Title: Polar metabolites in human MCF10A breast epithelial cells with a PIK3CA H1047R knock-in versus wild type

H1047R is the most common activating PIK3CA mutation. It lies in the kinase domain of p110α and increases PI3K activity and downstream AKT–mTOR signalling. Isogenic MCF10A breast epithelial cells carrying H1047R were compared with wild-type cells by targeted HILIC LC-MS of about fifty polar metabolites.

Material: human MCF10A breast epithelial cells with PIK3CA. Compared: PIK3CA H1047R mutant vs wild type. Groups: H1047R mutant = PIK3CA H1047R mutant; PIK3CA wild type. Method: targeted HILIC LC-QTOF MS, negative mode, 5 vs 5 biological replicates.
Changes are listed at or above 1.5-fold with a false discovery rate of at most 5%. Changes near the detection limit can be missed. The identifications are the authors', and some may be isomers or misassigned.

Of 43 compounds compared, none was higher and 1 lower in “H1047R mutant” than in “PIK3CA wild type”.

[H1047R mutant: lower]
Phenylalanine: 2.2x, 5/5 agree.

Phenylalanine falls in the kinase-domain mutant cells. Because the mutant and wild-type lines are distinct clones, a single change like this should be read cautiously.